Title: Proteome of the outer annulus fibrosus from young human cadaveric lumbar discs (rows 1–252 of 1513)

The outer annulus fibrosus is the tough, fibrous rim of the intervertebral disc. It is built mainly of type I collagen lamellae and is the only part of the healthy adult disc supplied with blood vessels and nerves. It was sampled around the circumference of intact lumbar discs of a young cadaveric donor and analysed by label-free mass spectrometry.

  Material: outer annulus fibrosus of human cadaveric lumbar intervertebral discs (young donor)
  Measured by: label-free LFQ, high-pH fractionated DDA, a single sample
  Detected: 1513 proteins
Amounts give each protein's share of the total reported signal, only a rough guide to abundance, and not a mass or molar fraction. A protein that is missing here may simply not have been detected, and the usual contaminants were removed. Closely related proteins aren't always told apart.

Cartilage oligomeric matrix protein (COMP) [P49747]: 120000 ppm; Aggrecan core protein (ACAN) [P16112]: 99000 ppm; Collagen alpha-3(VI) chain (COL6A3) [P12111]: 82000 ppm; Biglycan (BGN) [P21810]: 65000 ppm; Prolargin (PRELP) [P51888]: 48000 ppm; Collagen alpha-1(VI) chain (COL6A1) [P12109]: 41000 ppm; Lumican (LUM) [P51884]: 32000 ppm; Fibromodulin (FMOD) [Q06828]: 32000 ppm; Collagen alpha-2(I) chain (COL1A2) [P08123]: 30000 ppm; Fibronectin (FN1) [P02751]: 29000 ppm; Decorin (DCN) [P07585]: 28000 ppm; Chondroadherin (CHAD) [O15335]: 27000 ppm; Target of Nesh-SH3 (ABI3BP) [Q7Z7G0]: 26000 ppm; Mimecan (OGN) [P20774]: 26000 ppm; Collagen alpha-1(II) chain (COL2A1) [P02458]: 24000 ppm; Collagen alpha-2(VI) chain (COL6A2) [P12110]: 21000 ppm; Cartilage intermediate layer protein 1 (CILP) [O75339]: 20000 ppm; Albumin (ALB) [P02768]: 19000 ppm; Versican core protein (VCAN) [P13611]: 16000 ppm; Cartilage intermediate layer protein 2 (CILP2) [Q8IUL8]: 14000 ppm; Clusterin (CLU) [P10909]: 14000 ppm; Hyaluronan and proteoglycan link protein 1 (HAPLN1) [P10915]: 13000 ppm; Thrombospondin-1 (THBS1) [P07996]: 11000 ppm; Hemoglobin subunit beta (HBB) [P68871]: 9200 ppm; Collagen alpha-1(I) chain (COL1A1) [P02452]: 7700 ppm; Tenascin (TNC) [P24821]: 7400 ppm; Collagen alpha-1(XII) chain (COL12A1) [Q99715]: 5200 ppm.
Vimentin (VIM) [P08670]: 5100 ppm; Basement membrane-specific heparan sulfate proteoglycan core protein (HSPG2) [P98160]: 4000 ppm; Collagen alpha-2(XI) chain (COL11A2) [P13942]: 4000 ppm; Lactadherin (MFGE8) [Q08431]: 3300 ppm; Lysozyme C (LYZ) [P61626]: 3100 ppm; Transforming growth factor-beta-induced protein ig-h3 (TGFBI) [Q15582]: 3000 ppm; C-type lectin domain family 3 member A (CLEC3A) [O75596]: 2900 ppm; Annexin A2 (ANXA2/ANXA2P2) [P07355]: 2700 ppm; Collagen alpha-1(XIV) chain (COL14A1) [Q05707]: 2600 ppm; Tenascin-X (TNXB) [P22105]: 2600 ppm; Serotransferrin (TF) [P02787]: 2600 ppm; Hemoglobin subunit alpha (HBA1) [P69905]: 2500 ppm; Alpha-1-antitrypsin (SERPINA1) [P01009]: 2000 ppm; Complement C3 (C3) [P01024]: 1800 ppm; Alpha-enolase (ENO1) [P06733]: 1700 ppm; Annexin A1 (ANXA1) [P04083]: 1700 ppm; Angiogenin (ANG) [P03950]: 1600 ppm; Sushi repeat-containing protein SRPX2 (SRPX2) [O60687]: 1500 ppm; Immunoglobulin gamma-1 heavy chain (IGHG1) [P0DOX5]: 1500 ppm; Annexin A5 (ANXA5) [P08758]: 1300 ppm; Glyceraldehyde-3-phosphate dehydrogenase (GAPDH) [P04406]: 1300 ppm; Fibrillin-1 (FBN1) [P35555]: 1300 ppm; Fibroblast growth factor-binding protein 2 (FGFBP2) [Q9BYJ0]: 1300 ppm; Dermatopontin (DPT) [Q07507]: 1200 ppm; Gelsolin (GSN) [P06396]: 1200 ppm; Asporin (ASPN) [Q9BXN1]: 1200 ppm; Actin, aortic smooth muscle (ACTA2/ACTG2) [P62736]: 1100 ppm.
Prelamin-A/C (LMNA) [P02545]: 1100 ppm; Pyruvate kinase PKM (PKM) [P14618]: 1100 ppm; Immunoglobulin kappa light chain (P0DOX7): 1100 ppm; Thrombospondin-4 (THBS4) [P35443]: 1100 ppm; Actin, cytoplasmic 2 (ACTG1) [P63261]: 990 ppm; Adipocyte enhancer-binding protein 1 (AEBP1) [Q8IUX7]: 900 ppm; Procollagen C-endopeptidase enhancer 1 (PCOLCE) [Q15113]: 820 ppm; Phosphoglycerate kinase 1 (PGK1) [P00558]: 800 ppm; Neuroblast differentiation-associated protein AHNAK (AHNAK) [Q09666]: 770 ppm; Annexin A4 (ANXA4) [P09525]: 760 ppm; Matrilin-2 (MATN2) [O00339]: 760 ppm; Histone H4 (H4C1) [P62805]: 750 ppm; Serine protease HTRA1 (HTRA1) [Q92743]: 740 ppm; Creatine kinase M-type (CKM) [P06732]: 730 ppm; Plasma serine protease inhibitor (SERPINA5) [P05154]: 700 ppm; L-lactate dehydrogenase A chain (LDHA) [P00338]: 680 ppm; Ribonuclease 4 (RNASE4) [P34096]: 670 ppm; Histone H2B type 1-L (H2BC13/H2BC14/H2BC15/…) [Q99880]: 630 ppm; Fibronectin type III domain-containing protein 1 (FNDC1) [Q4ZHG4]: 590 ppm; Procollagen C-endopeptidase enhancer 2 (PCOLCE2) [Q9UKZ9]: 560 ppm; Catenin beta-1 (CTNNB1) [P35222]: 550 ppm; Thrombospondin-2 (THBS2) [P35442]: 540 ppm; Coiled-coil domain-containing protein 80 (CCDC80) [Q76M96]: 510 ppm; Ceruloplasmin (CP) [P00450]: 510 ppm; Triosephosphate isomerase (TPI1) [P60174]: 500 ppm; Collagen alpha-1(XI) chain (COL11A1) [P12107]: 490 ppm; Alpha-1-acid glycoprotein 1 (ORM1) [P02763]: 470 ppm.
Leukocyte cell-derived chemotaxin 1 (CNMD) [O75829]: 470 ppm; Collagen alpha-1(XV) chain (COL15A1) [P39059]: 460 ppm; Alpha-1-antichymotrypsin (SERPINA3) [P01011]: 460 ppm; Apolipoprotein A-I (APOA1) [P02647]: 450 ppm; Hyaluronan and proteoglycan link protein 3 (HAPLN3) [Q96S86]: 450 ppm; Proteoglycan 4 (PRG4) [Q92954]: 430 ppm; Extracellular superoxide dismutase [Cu-Zn] (SOD3) [P08294]: 420 ppm; Fructose-bisphosphate aldolase A (ALDOA) [P04075]: 390 ppm; SPARC (SPARC) [P09486]: 390 ppm; Alpha-2-macroglobulin (A2M) [P01023]: 380 ppm; Antileukoproteinase (SLPI) [P03973]: 370 ppm; Ras GTPase-activating-like protein IQGAP1 (IQGAP1) [P46940]: 360 ppm; Nidogen-2 (NID2) [Q14112]: 350 ppm; Pigment epithelium-derived factor (SERPINF1) [P36955]: 350 ppm; Latent-transforming growth factor beta-binding protein 2 (LTBP2) [Q14767]: 350 ppm; Histone H1.2 (H1-2) [P16403]: 330 ppm; Protein AMBP (AMBP) [P02760]: 330 ppm; Leukocyte cell-derived chemotaxin-2 (LECT2) [O14960]: 330 ppm; Apolipoprotein D (APOD) [P05090]: 320 ppm; Complement factor B (CFB) [P00751]: 310 ppm; HHIP-like protein 2 (HHIPL2) [Q6UWX4]: 300 ppm; CD109 antigen (CD109) [Q6YHK3]: 300 ppm; Protein-lysine 6-oxidase (LOX) [P28300]: 300 ppm; Hemoglobin subunit delta (HBD) [P02042]: 300 ppm; Glia-derived nexin (SERPINE2) [P07093]: 300 ppm; Annexin A6 (ANXA6) [P08133]: 280 ppm; Peptidyl-prolyl cis-trans isomerase A (PPIA) [P62937]: 280 ppm.
Complement C4-B (C4B) [P0C0L5]: 270 ppm; Laminin subunit gamma-1 (LAMC1) [P11047]: 270 ppm; Histone H2A type 2-C (H2AC20/H2AC18/H2AC14/…) [Q16777]: 270 ppm; Caveolae-associated protein 1 (CAVIN1) [Q6NZI2]: 260 ppm; Complement C4-A (C4A) [P0C0L4]: 260 ppm; Plasma protease C1 inhibitor (SERPING1) [P05155]: 250 ppm; Reticulocalbin-3 (RCN3) [Q96D15]: 250 ppm; Peroxiredoxin-1 (PRDX1) [Q06830]: 250 ppm; Collagen alpha-1(III) chain (COL3A1) [P02461]: 250 ppm; Heat shock 70 kDa protein 1B (HSPA1B/HSPA1A) [P0DMV9]: 240 ppm; Fibulin-1 (FBLN1) [P23142]: 240 ppm; Tubulin beta-4B chain (TUBB4B) [P68371]: 240 ppm; Titin (TTN) [Q8WZ42]: 240 ppm; Nestin (NES) [P48681]: 230 ppm; Myoglobin (MB) [P02144]: 230 ppm; Calmodulin-3 (CALM3/CALM2/CALM1) [P0DP25]: 220 ppm; Fibrinogen beta chain (FGB) [P02675]: 220 ppm; C-type lectin domain family 11 member A (CLEC11A) [Q9Y240]: 220 ppm; Fibrinogen gamma chain (FGG) [P02679]: 210 ppm; Protein disulfide-isomerase A3 (PDIA3) [P30101]: 200 ppm; Myosin-7 (MYH7) [P12883]: 200 ppm; Laminin subunit beta-2 (LAMB2) [P55268]: 200 ppm; Elongation factor 1-alpha 1 (EEF1A1/EEF1A1P5) [P68104]: 190 ppm; Moesin (MSN) [P26038]: 190 ppm; Osteomodulin (OMD) [Q99983]: 190 ppm; 14-3-3 protein zeta/delta (YWHAZ) [P63104]: 190 ppm; Lysyl oxidase homolog 3 (LOXL3) [P58215]: 190 ppm.
Tropomyosin alpha-3 chain (TPM3) [P06753]: 180 ppm; Complement C1s subcomponent (C1S) [P09871]: 180 ppm; Complement factor H (CFH) [P08603]: 180 ppm; Heat shock cognate 71 kDa protein (HSPA8) [P11142]: 180 ppm; EGF-like repeat and discoidin I-like domain-containing protein 3 (EDIL3) [O43854]: 180 ppm; Tetranectin (CLEC3B) [P05452]: 180 ppm; Heat shock protein HSP 90-alpha (HSP90AA1) [P07900]: 180 ppm; Hemopexin (HPX) [P02790]: 170 ppm; EMILIN-1 (EMILIN1) [Q9Y6C2]: 170 ppm; Endoplasmin (HSP90B1) [P14625]: 170 ppm; Tubulin alpha-1B chain (TUBA1B) [P68363]: 170 ppm; Inter-alpha-trypsin inhibitor heavy chain H5 (ITIH5) [Q86UX2]: 170 ppm; 14-3-3 protein epsilon (YWHAE) [P62258]: 170 ppm; Lysyl oxidase homolog 2 (LOXL2) [Q9Y4K0]: 160 ppm; Melanotransferrin (MELTF) [P08582]: 160 ppm; Desmoplakin (DSP) [P15924]: 160 ppm; Ferritin light chain (FTL) [P02792]: 160 ppm; Vitronectin (VTN) [P04004]: 160 ppm; Endoplasmic reticulum chaperone BiP (HSPA5) [P11021]: 150 ppm; Protein disulfide-isomerase (P4HB) [P07237]: 150 ppm; Sulfhydryl oxidase 1 (QSOX1) [O00391]: 150 ppm; Chondroitin sulfate proteoglycan 4 (CSPG4) [Q6UVK1]: 150 ppm; Glutathione S-transferase P (GSTP1) [P09211]: 150 ppm; Retinoic acid receptor responder protein 2 (RARRES2) [Q99969]: 140 ppm; Angiopoietin-related protein 2 (ANGPTL2) [Q9UKU9]: 140 ppm; Beta-2-glycoprotein 1 (APOH) [P02749]: 140 ppm; Cytokine-like protein 1 (CYTL1) [Q9NRR1]: 140 ppm.
Immunoglobulin kappa variable 4-1 (IGKV4-1) [P06312]: 140 ppm; Heat shock protein beta-1 (HSPB1) [P04792]: 140 ppm; Myosin-9 (MYH9) [P35579]: 140 ppm; Thrombospondin-3 (THBS3) [P49746]: 140 ppm; Haptoglobin (HP) [P00738]: 140 ppm; Vitamin D-binding protein (GC) [P02774]: 140 ppm; Tropomyosin beta chain (TPM2) [P07951]: 130 ppm; Superoxide dismutase [Cu-Zn] (SOD1) [P00441]: 130 ppm; Vesicular integral-membrane protein VIP36 (LMAN2) [Q12907]: 130 ppm; Protein S100-A4 (S100A4) [P26447]: 130 ppm; Fibrinogen alpha chain (FGA) [P02671]: 130 ppm; Protein S100-A1 (S100A1) [P23297]: 130 ppm; Stromelysin-1 (MMP3) [P08254]: 130 ppm; Soluble scavenger receptor cysteine-rich domain-containing protein SSC5D (SSC5D) [A1L4H1]: 130 ppm; SPARC-related modular calcium-binding protein 2 (SMOC2) [Q9H3U7]: 130 ppm; Acetyl-CoA acetyltransferase, mitochondrial (ACAT1) [P24752]: 130 ppm; Cartilage acidic protein 1 (CRTAC1) [Q9NQ79]: 130 ppm; Xylosyltransferase 1 (XYLT1) [Q86Y38]: 130 ppm; Collagen alpha-1(V) chain (COL5A1) [P20908]: 130 ppm; Alpha-actinin-4 (ACTN4) [O43707]: 130 ppm; ATP synthase F(1) complex subunit beta, mitochondrial (ATP5F1B) [P06576]: 120 ppm; Collagen alpha-2(V) chain (COL5A2) [P05997]: 120 ppm; Calcyphosin (CAPS) [Q13938]: 120 ppm; EH domain-containing protein 2 (EHD2) [Q9NZN4]: 120 ppm; Carbonic anhydrase 3 (CA3) [P07451]: 120 ppm; Brevican core protein (BCAN) [Q96GW7]: 120 ppm; Ferritin heavy chain (FTH1) [P02794]: 120 ppm.
Peroxiredoxin-6 (PRDX6) [P30041]: 120 ppm; Calumenin (CALU) [O43852]: 120 ppm; Metalloproteinase inhibitor 1 (TIMP1) [P01033]: 110 ppm; Immunoglobulin heavy variable 3-74 (IGHV3-74/IGHV3-66/IGHV3-53/…) [A0A0B4J1X5]: 110 ppm; Tumor necrosis factor receptor superfamily member 11B (TNFRSF11B) [O00300]: 110 ppm; SPARC-related modular calcium-binding protein 1 (SMOC1) [Q9H4F8]: 110 ppm; Immunoglobulin lambda-1 light chain (IGLL5/IGLC1) [P0DOX8]: 110 ppm; EMILIN-3 (EMILIN3) [Q9NT22]: 110 ppm; Immunoglobulin kappa variable 3-11 (IGKV3-11/IGKV3D-11) [P04433]: 100 ppm; Matrix-remodeling-associated protein 5 (MXRA5) [Q9NR99]: 100 ppm; Phosphoglycerate mutase 1 (PGAM1) [P18669]: 100 ppm; Prolow-density lipoprotein receptor-related protein 1 (LRP1) [Q07954]: 100 ppm; Nucleobindin-1 (NUCB1) [Q02818]: 100 ppm; Cofilin-1 (CFL1) [P23528]: 100 ppm; Insulin-like growth factor-binding protein 7 (IGFBP7) [Q16270]: 100 ppm; Polymeric immunoglobulin receptor (PIGR) [P01833]: 99 ppm; Alpha-crystallin B chain (CRYAB) [P02511]: 98 ppm; Collagen alpha-1(IX) chain (COL9A1) [P20849]: 97 ppm; Peroxiredoxin-2 (PRDX2) [P32119]: 94 ppm; Phosphoglycerate mutase 2 (PGAM2) [P15259]: 93 ppm; Secreted frizzled-related protein 3 (FRZB) [Q92765]: 93 ppm; Carbonic anhydrase 1 (CA1) [P00915]: 93 ppm; Alpha-1-acid glycoprotein 2 (ORM2) [P19652]: 92 ppm; Apolipoprotein L1 (APOL1) [O14791]: 91 ppm; Immunoglobulin kappa constant (IGKC) [P01834]: 90 ppm; Histone H2B type 2-E (H2BC21/H2BC3/H2BC17/…) [Q16778]: 90 ppm; CCN family member 2 (CCN2) [P29279]: 90 ppm.
Tropomyosin alpha-1 chain (TPM1) [P09493]: 88 ppm; Transthyretin (TTR) [P02766]: 87 ppm; Ryanodine receptor 1 (RYR1) [P21817]: 87 ppm; Ubiquitin-ribosomal protein eS31 fusion protein (RPS27A/UBA52/UBB/…) [P62979]: 87 ppm; Phosphoglucomutase-1 (PGM1) [P36871]: 84 ppm; Histone H1.0 (H1-0) [P07305]: 84 ppm; Phosphatidylethanolamine-binding protein 1 (PEBP1) [P30086]: 83 ppm; Procollagen-lysine,2-oxoglutarate 5-dioxygenase 1 (PLOD1) [Q02809]: 83 ppm; Antithrombin-III (SERPINC1) [P01008]: 82 ppm; ATP synthase F(1) complex subunit alpha, mitochondrial (ATP5F1A) [P25705]: 82 ppm; Vinculin (VCL) [P18206]: 81 ppm; Immunoglobulin heavy constant gamma 2 (IGHG2) [P01859]: 80 ppm; Calreticulin (CALR) [P27797]: 79 ppm; Complement factor D (CFD) [P00746]: 79 ppm; Beta-enolase (ENO3) [P13929]: 79 ppm; C-reactive protein (CRP) [P02741]: 78 ppm; Fatty acid-binding protein, heart (FABP3) [P05413]: 78 ppm; Peptidyl-prolyl cis-trans isomerase B (PPIB) [P23284]: 77 ppm; Nidogen-1 (NID1) [P14543]: 77 ppm; Inter-alpha-trypsin inhibitor heavy chain H1 (ITIH1) [P19827]: 77 ppm; Matrilin-3 (MATN3) [O15232]: 76 ppm; Chordin-like protein 2 (CHRDL2) [Q6WN34]: 75 ppm; Alpha-actinin-1 (ACTN1) [P12814]: 75 ppm; Filamin-A (FLNA) [P21333]: 74 ppm; Fructose-bisphosphate aldolase C (ALDOC) [P09972]: 74 ppm; Apolipoprotein C-I (APOC1) [P02654]: 74 ppm; Serum amyloid P-component (APCS) [P02743]: 72 ppm.
Laminin subunit alpha-4 (LAMA4) [Q16363]: 72 ppm; Interleukin-17B (IL17B) [Q9UHF5]: 70 ppm; Serine protease HTRA3 (HTRA3) [P83110]: 69 ppm; Laminin subunit alpha-5 (LAMA5) [O15230]: 68 ppm; Nucleolin (NCL) [P19338]: 68 ppm; Cystatin-C (CST3) [P01034]: 67 ppm; Vitrin (VIT) [Q6UXI7]: 66 ppm; Glutathione peroxidase 3 (GPX3) [P22352]: 66 ppm; Carbohydrate sulfotransferase 3 (CHST3) [Q7LGC8]: 66 ppm.

Compared with the disc centre, aggrecan and type II collagen rank lower. Cartilage oligomeric matrix protein, type VI collagen chains and the small proteoglycans biglycan, prolargin, fibromodulin, decorin and mimecan are prominent, together with collagens XII and XIV, thrombospondin-1 and fibrillin-1. Albumin, haemoglobin and transferrin are relatively abundant, which likely reflects blood from the vascularised periphery or surrounding tissue.